== FAM151B Family with sequence similarity 151 member B in Equus caballus [ENSECAP00000011530] ==

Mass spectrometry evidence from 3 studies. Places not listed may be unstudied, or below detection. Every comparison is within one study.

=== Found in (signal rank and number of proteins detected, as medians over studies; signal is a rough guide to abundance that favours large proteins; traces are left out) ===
left ventricle; rank 1400 of 3600 (2 studies, 880 to 1900)
right atrium; rank 1600 of 3900 (2 studies, 1000 to 2100)
left atrium; rank 1600 of 3800 (2 studies, 1100 to 2000)
right ventricle; rank 2000 of 4600 (1 study)
superficial digital flexor tendon; rank 3000 of 4600 (1 study)